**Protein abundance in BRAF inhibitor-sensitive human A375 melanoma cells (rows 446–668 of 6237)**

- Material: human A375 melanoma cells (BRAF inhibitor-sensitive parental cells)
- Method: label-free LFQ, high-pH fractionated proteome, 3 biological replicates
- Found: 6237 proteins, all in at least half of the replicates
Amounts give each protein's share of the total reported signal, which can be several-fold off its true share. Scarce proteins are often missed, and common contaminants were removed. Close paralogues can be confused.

| rank | gene name | accession | description | abundance (%) | seen in |
| --- | --- | --- | --- | --- | --- |
| 446 | PSMA3 | P25788 | Proteasome subunit alpha type-3 | 0.036 | 3/3 |
| 447 | RPL36 | Q9Y3U8 | Large ribosomal subunit protein eL36 | 0.036 | 3/3 |
| 448 | PSMC2 | P35998 | 26S proteasome regulatory subunit 7 | 0.035 | 3/3 |
| 449 | ENSP00000468406_p.M557V | ENSP00000468406_p.M557V |  | 0.035 | 3/3 |
| 450 | KYNU | Q16719 | Kynureninase | 0.035 | 3/3 |
| 451 | ARPC2 | O15144 | Actin-related protein 2/3 complex subunit 2 | 0.035 | 3/3 |
| 452 | RPS21 | P63220 | Small ribosomal subunit protein eS21 | 0.035 | 3/3 |
| 453 | LTA4H | P09960 | Leukotriene A-4 hydrolase | 0.035 | 3/3 |
| 454 | PSMB3 | P49720 | Proteasome subunit beta type-3 | 0.035 | 3/3 |
| 455 | SNRPA1 | P09661 | U2 small nuclear ribonucleoprotein A' | 0.034 | 3/3 |
| 456 | TALDO1 | P37837 | Transaldolase | 0.034 | 3/3 |
| 457 | MCM4 | P33991 | DNA replication licensing factor MCM4 | 0.034 | 3/3 |
| 458 | NAMPT | P43490 | Nicotinamide phosphoribosyltransferase | 0.034 | 3/3 |
| 459 | PGD | P52209 | 6-phosphogluconate dehydrogenase, decarboxylating | 0.034 | 3/3 |
| 460 | UBQLN1 | Q9UMX0 | Ubiquilin-1 | 0.034 | 3/3 |
| 461 | RPS28 | P62857 | Small ribosomal subunit protein eS28 | 0.034 | 3/3 |
| 462 | PSMD7 | P51665 | 26S proteasome non-ATPase regulatory subunit 7 | 0.033 | 3/3 |
| 463 | PLOD3 | O60568 | Multifunctional procollagen lysine hydroxylase and glycosyltransferase LH3 | 0.033 | 3/3 |
| 464 | EIF3D | O15371 | Eukaryotic translation initiation factor 3 subunit D | 0.033 | 3/3 |
| 465 | SNRPE | P62304 | Small nuclear ribonucleoprotein E | 0.033 | 3/3 |
| 466 | GDI1 | P31150 | Rab GDP dissociation inhibitor alpha | 0.033 | 3/3 |
| 467 | THUMPD1 | Q9NXG2 | THUMP domain-containing protein 1 | 0.033 | 3/3 |
| 468 | VDAC2 | P45880 | Non-selective voltage-gated ion channel VDAC2 | 0.033 | 3/3 |
| 469 | PSMD12 | O00232 | 26S proteasome non-ATPase regulatory subunit 12 | 0.033 | 3/3 |
| 470 | ENSP00000352208_p.I353T | ENSP00000352208_p.I353T |  | 0.033 | 3/3 |
| 471 | USP5 | P45974 | Ubiquitin carboxyl-terminal hydrolase 5 | 0.032 | 3/3 |
| 472 | KIF5B | P33176 | Kinesin-1 heavy chain | 0.032 | 3/3 |
| 473 | STAT3 | P40763 | Signal transducer and activator of transcription 3 | 0.032 | 3/3 |
| 474 | OLA1 | Q9NTK5 | Obg-like ATPase 1 | 0.032 | 3/3 |
| 475 | ANP32B | Q92688 | Acidic leucine-rich nuclear phosphoprotein 32 family member B | 0.032 | 3/3 |
| 476 | CBR1 | P16152 | Carbonyl reductase [NADPH] 1 | 0.032 | 3/3 |
| 477 | SNRPF | P62306 | Small nuclear ribonucleoprotein F | 0.032 | 3/3 |
| 478 | SRSF7 | Q16629 | Serine/arginine-rich splicing factor 7 | 0.032 | 3/3 |
| 479 | BCCIP | Q9P287 | BRCA2 and CDKN1A-interacting protein | 0.032 | 3/3 |
| 480 | EHD1 | Q9H4M9 | EH domain-containing protein 1 | 0.032 | 3/3 |
| 481 | GLO1 | Q04760 | Lactoylglutathione lyase | 0.032 | 3/3 |
| 482 | UQCRC2 | P22695 | Cytochrome b-c1 complex subunit 2, mitochondrial | 0.032 | 3/3 |
| 483 | PSMB5 | P28074 | Proteasome subunit beta type-5 | 0.032 | 3/3 |
| 484 | RPS26/RPS26P11 | P62854 | Small ribosomal subunit protein eS26 | 0.032 | 3/3 |
| 485 | ACO1 | P21399 | Cytoplasmic aconitate hydratase | 0.031 | 3/3 |
| 486 | PSMC1 | P62191 | 26S proteasome regulatory subunit 4 | 0.031 | 3/3 |
| 487 | BRIX1 | Q8TDN6 | Ribosome biogenesis protein BRX1 homolog | 0.031 | 3/3 |
| 488 | CTSD | P07339 | Cathepsin D | 0.031 | 3/3 |
| 489 | PFDN2 | Q9UHV9 | Prefoldin subunit 2 | 0.031 | 3/3 |
| 490 | HNRNPF | P52597 | Heterogeneous nuclear ribonucleoprotein F | 0.031 | 3/3 |
| 491 | PSMC4 | P43686 | 26S proteasome regulatory subunit 6B | 0.031 | 3/3 |
| 492 | NPEPPS | P55786 | Puromycin-sensitive aminopeptidase | 0.031 | 3/3 |
| 493 | CSPG4 | Q6UVK1 | Chondroitin sulfate proteoglycan 4 | 0.031 | 3/3 |
| 494 | ATP5PO | P48047 | ATP synthase peripheral stalk subunit OSCP, mitochondrial | 0.031 | 3/3 |
| 495 | DBI | P07108 | Acyl-CoA-binding protein | 0.031 | 3/3 |
| 496 | NUMA1 | Q14980 | Nuclear mitotic apparatus protein 1 | 0.031 | 3/3 |
| 497 | HNRNPA3 | P51991 | Heterogeneous nuclear ribonucleoprotein A3 | 0.031 | 3/3 |
| 498 | CBX3 | Q13185 | Chromobox protein homolog 3 | 0.031 | 3/3 |
| 499 | HPRT1 | P00492 | Hypoxanthine-guanine phosphoribosyltransferase | 0.031 | 3/3 |
| 500 | FEN1 | P39748 | Flap endonuclease 1 | 0.031 | 3/3 |
| 501 | PPA1 | Q15181 | Inorganic pyrophosphatase | 0.031 | 3/3 |
| 502 | RBM14 | Q96PK6 | RNA-binding protein 14 | 0.03 | 3/3 |
| 503 | GNB1 | P62873 | Guanine nucleotide-binding protein G(I)/G(S)/G(T) subunit beta-1 | 0.03 | 3/3 |
| 504 | EIF3G | O75821 | Eukaryotic translation initiation factor 3 subunit G | 0.03 | 3/3 |
| 505 | SNRPD2 | P62316 | Small nuclear ribonucleoprotein Sm D2 | 0.03 | 3/3 |
| 506 | SEPTIN7 | Q16181 | Septin-7 | 0.03 | 3/3 |
| 507 | ACTR2 | P61160 | Actin-related protein 2 | 0.03 | 3/3 |
| 508 | MAPRE1 | Q15691 | Microtubule-associated protein RP/EB family member 1 | 0.03 | 3/3 |
| 509 | S100A13 | Q99584 | Protein S100-A13 | 0.03 | 3/3 |
| 510 | DDX1 | Q92499 | ATP-dependent RNA helicase DDX1 | 0.03 | 3/3 |
| 511 | CHERP | Q8IWX8 | Calcium homeostasis endoplasmic reticulum protein | 0.03 | 3/3 |
| 512 | VARS1 | P26640 | Valine--tRNA ligase | 0.03 | 3/3 |
| 513 | MCM2 | P49736 | DNA replication licensing factor MCM2 | 0.03 | 3/3 |
| 514 | USP14 | P54578 | Ubiquitin carboxyl-terminal hydrolase 14 | 0.03 | 3/3 |
| 515 | RAD23B | P54727 | UV excision repair protein RAD23 homolog B | 0.03 | 3/3 |
| 516 | ACTR3 | P61158 | Actin-related protein 3 | 0.03 | 3/3 |
| 517 | ENSP00000472940_p.E777K | ENSP00000472940_p.E777K |  | 0.03 | 3/3 |
| 518 | U2AF1 | Q01081 | Splicing factor U2AF 35 kDa subunit | 0.03 | 3/3 |
| 519 | CREBBP | Q92793 | CREB-binding protein | 0.03 | 3/3 |
| 520 | RECQL | P46063 | ATP-dependent DNA helicase Q1 | 0.03 | 3/3 |
| 521 | GLUD1 | P00367 | Glutamate dehydrogenase 1, mitochondrial | 0.03 | 3/3 |
| 522 | ERO1A | Q96HE7 | ERO1-like protein alpha | 0.029 | 3/3 |
| 523 | FAU | P62861 | Ubiquitin-like FUBI-ribosomal protein eS30 fusion protein | 0.029 | 3/3 |
| 524 | RBM39 | Q14498 | RNA-binding protein 39 | 0.029 | 3/3 |
| 525 | MCTS1/MCTS2 | Q9ULC4 | Malignant T-cell-amplified sequence 1 | 0.029 | 3/3 |
| 526 | TRIM25 | Q14258 | E3 ubiquitin/ISG15 ligase TRIM25 | 0.029 | 3/3 |
| 527 | SOD1 | P00441 | Superoxide dismutase [Cu-Zn] | 0.029 | 3/3 |
| 528 | CARM1 | Q86X55 | Histone-arginine methyltransferase CARM1 | 0.029 | 3/3 |
| 529 | UBE2I | P63279 | SUMO-conjugating enzyme UBC9 | 0.029 | 3/3 |
| 530 | ECPAS | Q5VYK3 | Proteasome adapter and scaffold protein ECM29 | 0.029 | 3/3 |
| 531 | UBE2Q1 | Q7Z7E8 | Ubiquitin-conjugating enzyme E2 Q1 | 0.029 | 3/3 |
| 532 | MSH2 | P43246 | DNA mismatch repair protein Msh2 | 0.029 | 3/3 |
| 533 | SEPTIN2 | Q15019 | Septin-2 | 0.029 | 3/3 |
| 534 | RANGAP1 | P46060 | Ran GTPase-activating protein 1 | 0.029 | 3/3 |
| 535 | HNRNPUL2 | Q1KMD3 | Heterogeneous nuclear ribonucleoprotein U-like protein 2 | 0.029 | 3/3 |
| 536 | TUBB8 | Q3ZCM7 | Tubulin beta-8 chain | 0.029 | 3/3 |
| 537 | IPO4 | Q8TEX9 | Importin-4 | 0.029 | 3/3 |
| 538 | ANXA6 | P08133 | Annexin A6 | 0.029 | 3/3 |
| 539 | MAP2K1 | Q02750 | Dual specificity mitogen-activated protein kinase kinase 1 | 0.029 | 3/3 |
| 540 | ABCE1 | P61221 | ATP-binding cassette sub-family E member 1 | 0.029 | 3/3 |
| 541 | MACROH2A1 | O75367 | Core histone macro-H2A.1 | 0.028 | 3/3 |
| 542 | ARHGAP1 | Q07960 | Rho GTPase-activating protein 1 | 0.028 | 3/3 |
| 543 | BUB3 | O43684 | Mitotic checkpoint protein BUB3 | 0.028 | 3/3 |
| 544 | UBA2 | Q9UBT2 | SUMO-activating enzyme subunit 2 | 0.028 | 3/3 |
| 545 | RRM1 | P23921 | Ribonucleoside-diphosphate reductase large subunit | 0.028 | 3/3 |
| 546 | HNRNPH3 | P31942 | Heterogeneous nuclear ribonucleoprotein H3 | 0.028 | 3/3 |
| 547 | PSMC6 | P62333 | 26S proteasome regulatory subunit 10B | 0.028 | 3/3 |
| 548 | PRDX4 | Q13162 | Peroxiredoxin-4 | 0.028 | 3/3 |
| 549 | DDX42 | Q86XP3 | ATP-dependent RNA helicase DDX42 | 0.028 | 3/3 |
| 550 | COX5A | P20674 | Cytochrome c oxidase subunit 5A, mitochondrial | 0.028 | 3/3 |
| 551 | GLS | O94925 | Glutaminase kidney isoform, mitochondrial | 0.028 | 3/3 |
| 552 | DNM1L | O00429 | Dynamin-1-like protein | 0.028 | 3/3 |
| 553 | CDK1 | P06493 | Cyclin-dependent kinase 1 | 0.028 | 3/3 |
| 554 | LARP1 | Q6PKG0 | La-related protein 1 | 0.027 | 3/3 |
| 555 | NUP155 | O75694 | Nuclear pore complex protein Nup155 | 0.027 | 3/3 |
| 556 | COTL1 | Q14019 | Coactosin-like protein | 0.027 | 3/3 |
| 557 | GOT1 | P17174 | Aspartate aminotransferase, cytoplasmic | 0.027 | 3/3 |
| 558 | CSTB | P04080 | Cystatin-B | 0.027 | 3/3 |
| 559 | DPYSL3 | Q14195 | Dihydropyrimidinase-related protein 3 | 0.027 | 3/3 |
| 560 | CAPZB | P47756 | F-actin-capping protein subunit beta | 0.027 | 3/3 |
| 561 | CLIC4 | Q9Y696 | Chloride intracellular channel protein 4 | 0.027 | 3/3 |
| 562 | TMPO | P42166 | Lamina-associated polypeptide 2, isoform alpha | 0.027 | 3/3 |
| 563 | RPL28 | P46779 | Large ribosomal subunit protein eL28 | 0.027 | 3/3 |
| 564 | SNRPB/SNRPN | P14678 | Small nuclear ribonucleoprotein-associated proteins B and B' | 0.027 | 3/3 |
| 565 | RCC1 | P18754 | Regulator of chromosome condensation | 0.027 | 3/3 |
| 566 | PDCD5 | O14737 | Programmed cell death protein 5 | 0.027 | 3/3 |
| 567 | ADSS2 | P30520 | Adenylosuccinate synthetase isozyme 2 | 0.027 | 3/3 |
| 568 | PUF60 | Q9UHX1 | Poly(U)-binding-splicing factor PUF60 | 0.027 | 3/3 |
| 569 | GNAI2 | P04899 | Guanine nucleotide-binding protein G(i) subunit alpha-2 | 0.027 | 3/3 |
| 570 | STAU1 | O95793 | Double-stranded RNA-binding protein Staufen homolog 1 | 0.027 | 3/3 |
| 571 | ARCN1 | P48444 | Coatomer subunit delta | 0.027 | 3/3 |
| 572 | PLIN3 | O60664 | Perilipin-3 | 0.027 | 3/3 |
| 573 | FUBP3 | Q96I24 | Far upstream element-binding protein 3 | 0.027 | 3/3 |
| 574 | DDX46 | Q7L014 | Probable ATP-dependent RNA helicase DDX46 | 0.027 | 3/3 |
| 575 | ACSS2 | Q9NR19 | Acetyl-coenzyme A synthetase, cytoplasmic | 0.026 | 3/3 |
| 576 | SH3BGRL3 | Q9H299 | SH3 domain-binding glutamic acid-rich-like protein 3 | 0.026 | 3/3 |
| 577 | LAP3 | P28838 | Cytosol aminopeptidase | 0.026 | 3/3 |
| 578 | PSMB4 | P28070 | Proteasome subunit beta type-4 | 0.026 | 3/3 |
| 579 | TPR | P12270 | Nucleoprotein TPR | 0.026 | 3/3 |
| 580 | PGM1 | P36871 | Phosphoglucomutase-1 | 0.026 | 3/3 |
| 581 | NAA15 | Q9BXJ9 | N-alpha-acetyltransferase 15, NatA auxiliary subunit | 0.026 | 3/3 |
| 582 | RTN4 | Q9NQC3 | Reticulon-4 | 0.026 | 3/3 |
| 583 | CHD4 | A0A2R8Y5J0 | Chromodomain-helicase-DNA-binding protein 4 | 0.026 | 3/3 |
| 584 | ALDH18A1 | P54886 | Delta-1-pyrroline-5-carboxylate synthase | 0.026 | 3/3 |
| 585 | ARHGEF1 | M0QZR4 | Rho guanine nucleotide exchange factor 1 | 0.026 | 3/3 |
| 586 | PGM2 | Q96G03 | Phosphopentomutase | 0.026 | 3/3 |
| 587 | COPE | O14579 | Coatomer subunit epsilon | 0.026 | 3/3 |
| 588 | HDLBP | Q00341 | Vigilin | 0.026 | 3/3 |
| 589 | FKBP10 | Q96AY3 | Peptidyl-prolyl cis-trans isomerase FKBP10 | 0.026 | 3/3 |
| 590 | THRAP3 | Q9Y2W1 | Thyroid hormone receptor-associated protein 3 | 0.026 | 3/3 |
| 591 | RPS27L | Q71UM5 | Ribosomal protein eS27-like | 0.026 | 3/3 |
| 592 | USP7 | Q93009 | Ubiquitin carboxyl-terminal hydrolase 7 | 0.026 | 3/3 |
| 593 | TXNDC5 | Q8NBS9 | Thioredoxin domain-containing protein 5 | 0.026 | 3/3 |
| 594 | IPO9 | Q96P70 | Importin-9 | 0.026 | 3/3 |
| 595 | ENO2 | P09104 | Gamma-enolase | 0.026 | 3/3 |
| 596 | GRPEL1 | Q9HAV7 | GrpE protein homolog 1, mitochondrial | 0.025 | 3/3 |
| 597 | ARPC4 | P59998 | Actin-related protein 2/3 complex subunit 4 | 0.025 | 3/3 |
| 598 | MCM6 | Q14566 | DNA replication licensing factor MCM6 | 0.025 | 3/3 |
| 599 | HDAC2 | Q92769 | Histone deacetylase 2 | 0.025 | 3/3 |
| 600 | PLOD1 | Q02809 | Procollagen-lysine,2-oxoglutarate 5-dioxygenase 1 | 0.025 | 3/3 |
| 601 | ATP6V1A | P38606 | V-type proton ATPase catalytic subunit A | 0.025 | 3/3 |
| 602 | TOR1AIP1 | Q5JTV8 | Torsin-1A-interacting protein 1 | 0.025 | 3/3 |
| 603 | DDX18 | Q9NVP1 | ATP-dependent RNA helicase DDX18 | 0.025 | 3/3 |
| 604 | PFKM | P08237 | ATP-dependent 6-phosphofructokinase, muscle type | 0.025 | 3/3 |
| 605 | DDT/DDTL | P30046 | D-dopachrome decarboxylase | 0.025 | 3/3 |
| 606 | OAT | P04181 | Ornithine aminotransferase, mitochondrial | 0.025 | 3/3 |
| 607 | PLAA | Q9Y263 | Phospholipase A-2-activating protein | 0.025 | 3/3 |
| 608 | SF1 | Q15637 | Splicing factor 1 | 0.024 | 3/3 |
| 609 | HLA-A | P04439 | HLA class I histocompatibility antigen, A alpha chain | 0.024 | 3/3 |
| 610 | LMAN1 | P49257 | Protein ERGIC-53 | 0.024 | 3/3 |
| 611 | VPS35 | Q96QK1 | Vacuolar protein sorting-associated protein 35 | 0.024 | 3/3 |
| 612 | CAPN2 | P17655 | Calpain-2 catalytic subunit | 0.024 | 3/3 |
| 613 | TARDBP | Q13148 | TAR DNA-binding protein 43 | 0.024 | 3/3 |
| 614 | NUDT21 | O43809 | Cleavage and polyadenylation specificity factor subunit 5 | 0.024 | 3/3 |
| 615 | LRRC59 | Q96AG4 | Leucine-rich repeat-containing protein 59 | 0.024 | 3/3 |
| 616 | LUZP1 | Q86V48 | Leucine zipper protein 1 | 0.024 | 3/3 |
| 617 | UBR4 | Q5T4S7 | E3 ubiquitin-protein ligase UBR4 | 0.024 | 3/3 |
| 618 | ACAT1 | P24752 | Acetyl-CoA acetyltransferase, mitochondrial | 0.024 | 3/3 |
| 619 | RRBP1 | Q9P2E9 | Ribosome-binding protein 1 | 0.024 | 3/3 |
| 620 | ST13/ST13P4/ST13P5 | P50502 | Hsc70-interacting protein | 0.024 | 3/3 |
| 621 | RPA1 | P27694 | Replication protein A 70 kDa DNA-binding subunit | 0.024 | 3/3 |
| 622 | ADSL | P30566 | Adenylosuccinate lyase | 0.023 | 3/3 |
| 623 | RSL1D1 | O76021 | Ribosomal L1 domain-containing protein 1 | 0.023 | 3/3 |
| 624 | H1-4 | P10412 | Histone H1.4 | 0.023 | 3/3 |
| 625 | MAP4 | P27816 | Microtubule-associated protein 4 | 0.023 | 3/3 |
| 626 | ACACA | Q13085 | Acetyl-CoA carboxylase 1 | 0.023 | 3/3 |
| 627 | MYH10 | P35580 | Myosin-10 | 0.023 | 3/3 |
| 628 | H2AZ2/H2AZ1 | Q71UI9 | Histone H2A.V | 0.023 | 3/3 |
| 629 | SRI | P30626 | Sorcin | 0.023 | 3/3 |
| 630 | NDUFS1 | P28331 | NADH-ubiquinone oxidoreductase 75 kDa subunit, mitochondrial | 0.023 | 3/3 |
| 631 | LRRC47 | Q8N1G4 | Leucine-rich repeat-containing protein 47 | 0.023 | 3/3 |
| 632 | DSTN | P60981 | Destrin | 0.023 | 3/3 |
| 633 | HADHB | P55084 | Trifunctional enzyme subunit beta, mitochondrial | 0.023 | 3/3 |
| 634 | PAFAH1B2 | P68402 | Platelet-activating factor acetylhydrolase IB subunit alpha2 | 0.023 | 3/3 |
| 635 | BOLA2 | Q9H3K6 | BolA-like protein 2 | 0.023 | 3/3 |
| 636 | SEPTIN11 | Q9NVA2 | Septin-11 | 0.023 | 3/3 |
| 637 | CNN3 | Q15417 | Calponin-3 | 0.023 | 3/3 |
| 638 | CKAP5 | Q14008 | Cytoskeleton-associated protein 5 | 0.023 | 3/3 |
| 639 | EIF4G2 | P78344 | Eukaryotic translation initiation factor 4 gamma 2 | 0.023 | 3/3 |
| 640 | BZW1 | Q7L1Q6 | eIF5-mimic protein 2 | 0.022 | 3/3 |
| 641 | RPS23 | P62266 | Small ribosomal subunit protein uS12 | 0.022 | 3/3 |
| 642 | PAGE5 | Q96GU1 | P antigen family member 5 | 0.022 | 3/3 |
| 643 | OTUB1 | Q96FW1 | Ubiquitin thioesterase OTUB1 | 0.022 | 3/3 |
| 644 | SSB | P05455 | Lupus La protein | 0.022 | 3/3 |
| 645 | NSUN2 | Q08J23 | RNA cytosine C(5)-methyltransferase NSUN2 | 0.022 | 3/3 |
| 646 | TSR1 | Q2NL82 | Pre-rRNA-processing protein TSR1 homolog | 0.022 | 3/3 |
| 647 | NUTF2 | P61970 | Nuclear transport factor 2 | 0.022 | 3/3 |
| 648 | ATXN2L | Q8WWM7 | Ataxin-2-like protein | 0.022 | 3/3 |
| 649 | HCFC1 | P51610 | Host cell factor 1 | 0.022 | 3/3 |
| 650 | SMC2 | O95347 | Structural maintenance of chromosomes protein 2 | 0.022 | 3/3 |
| 651 | TXNL1 | O43396 | Thioredoxin-like protein 1 | 0.022 | 3/3 |
| 652 | RPL34 | P49207 | Large ribosomal subunit protein eL34 | 0.022 | 3/3 |
| 653 | PGLS | O95336 | 6-phosphogluconolactonase | 0.022 | 3/3 |
| 654 | SARS1 | P49591 | Serine--tRNA ligase, cytoplasmic | 0.022 | 3/3 |
| 655 | MYL12B/MYL12A | O14950 | Myosin regulatory light chain 12B | 0.022 | 3/3 |
| 656 | SMU1 | Q2TAY7 | WD40 repeat-containing protein SMU1 | 0.022 | 3/3 |
| 657 | SNU13 | A0A3B3IUA2 | NHP2-like protein 1 | 0.022 | 3/3 |
| 658 | GFPT1 | Q06210 | Glutamine--fructose-6-phosphate aminotransferase [isomerizing] 1 | 0.022 | 3/3 |
| 659 | TWF2 | Q6IBS0 | Twinfilin-2 | 0.022 | 3/3 |
| 660 | NIN | Q8N4C6 | Ninein | 0.022 | 2/3 |
| 661 | RPN2 | P04844 | Dolichyl-diphosphooligosaccharide--protein glycosyltransferase subunit 2 | 0.022 | 3/3 |
| 662 | DPYSL5 | Q9BPU6 | Dihydropyrimidinase-related protein 5 | 0.022 | 3/3 |
| 663 | NOP58 | Q9Y2X3 | Nucleolar protein 58 | 0.022 | 3/3 |
| 664 | SAE1 | Q9UBE0 | SUMO-activating enzyme subunit 1 | 0.022 | 3/3 |
| 665 | BLMH | Q13867 | Bleomycin hydrolase | 0.021 | 3/3 |
| 666 | COX4I1 | P13073 | Cytochrome c oxidase subunit 4 isoform 1, mitochondrial | 0.021 | 3/3 |
| 667 | CHORDC1 | Q9UHD1 | Cysteine and histidine-rich domain-containing protein 1 | 0.021 | 3/3 |
| 668 | TPP2 | P29144 | Tripeptidyl-peptidase 2 | 0.021 | 3/3 |